Vitis vinifera Glutamate decarboxylase (VIT_01s0011g06610)

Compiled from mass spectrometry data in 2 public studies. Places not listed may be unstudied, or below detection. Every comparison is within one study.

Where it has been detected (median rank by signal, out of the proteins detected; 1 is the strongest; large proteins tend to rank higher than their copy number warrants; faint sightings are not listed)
* leaf petiole (Vitis vinifera with Grapevine red blotch virus)  rank 1400 of 4000 (1 study)
* leaf petiole  rank 1600 of 3900 (1 study)

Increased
* berry mesocarp of Niagara Rosada grapevine; post-veraison vs veraison: quantified only in Post-veraison (n=3)

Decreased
* berry mesocarp of Niagara Rosada grapevine; veraison vs pre-veraison: quantified only in Pre-veraison (n=3)